Title: DNA mismatch repair protein (MSH6) in Gallus gallus

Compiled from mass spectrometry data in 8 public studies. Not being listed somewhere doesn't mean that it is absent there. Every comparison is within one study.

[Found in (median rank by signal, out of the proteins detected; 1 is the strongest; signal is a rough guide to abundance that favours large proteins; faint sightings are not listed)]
* bursa of Fabricius (Gallus gallus with Reticuloendotheliosis virus) [rank 53 of 5600 (1 study)]
* DT40 cells [rank 520 of 5100 (2 studies, 480 to 560)]
* chondrogenic micromass culture [rank 680 of 5900 (1 study)]
* midbrain [rank 860 of 5800 (1 study)]
* liver [rank 900 of 5300 (1 study)]
* brain [rank 2700 of 6300 (1 study)]

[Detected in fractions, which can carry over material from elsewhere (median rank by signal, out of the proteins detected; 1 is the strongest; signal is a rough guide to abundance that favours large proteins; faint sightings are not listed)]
* DT40 cells, chromatin [rank 240 of 4200 (1 study)]

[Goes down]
* day 15 vs day 1 of chondrogenic culture [chondrogenic micromass cultures from chicken embryonic limb bud chondroprogenitor cells]: 5.9x (n=3)
* day 6 vs day 1 of chondrogenic culture [chondrogenic micromass cultures from chicken embryonic limb bud chondroprogenitor cells]: 2.8x (n=3)

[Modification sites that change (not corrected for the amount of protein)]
* S300 phosphorylation (A0A1I7Q445): 4 h incubation at 37.8 °C vs diapause [chicken embryos (blastoderm)]: 1.5x higher (n=3)